Title: Macaca mulatta BOLA1 BolA-like protein 1

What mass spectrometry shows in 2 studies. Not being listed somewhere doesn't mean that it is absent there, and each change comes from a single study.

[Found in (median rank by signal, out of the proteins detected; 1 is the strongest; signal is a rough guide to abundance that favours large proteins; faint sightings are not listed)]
fallopian tube — rank 1600 of 6400 (1 study)
heart — rank 1300 of 3300 (1 study)
adrenal gland — rank 2000 of 7100 (1 study)
kidney — rank 1800 of 5900 (1 study)
thymus — rank 1900 of 6800 (1 study)
skin of back — rank 1800 of 5300 (1 study)
hippocampus — rank 1900 of 5800 (1 study)
duodenum — rank 2000 of 5900 (1 study)
hypothalamus — rank 2000 of 6100 (1 study)
thyroid gland — rank 1900 of 5000 (1 study)
femoral vein — rank 1500 of 3300 (1 study)
uterus — rank 1900 of 4800 (1 study)
supramarginal gyrus — rank 2100 of 6200 (1 study)
facial skin — rank 1600 of 3400 (1 study)
femoral artery — rank 1700 of 3500 (1 study)
liver — rank 2000 of 4900 (1 study)
frontal pole — rank 2200 of 6000 (1 study)
superior temporal gyrus — rank 2200 of 6000 (1 study)
ileocecum — rank 2200 of 5300 (1 study)
stomach — rank 2400 of 6600 (1 study)
cecum — rank 2500 of 6500 (1 study)
aortic arch — rank 2200 of 4800 (1 study)
pancreas — rank 2300 of 5300 (1 study)
ovary — rank 2400 of 4400 (1 study)
spleen — rank 2900 of 6400 (1 study)
lung — rank 2900 of 6200 (1 study)
pituitary gland — rank 3100 of 7200 (1 study)
carotid artery — rank 2500 of 4500 (1 study)

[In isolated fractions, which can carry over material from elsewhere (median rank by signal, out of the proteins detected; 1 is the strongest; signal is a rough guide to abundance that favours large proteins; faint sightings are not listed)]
prefrontal cortex, heat-stable fraction — rank 300 of 1200 (1 study)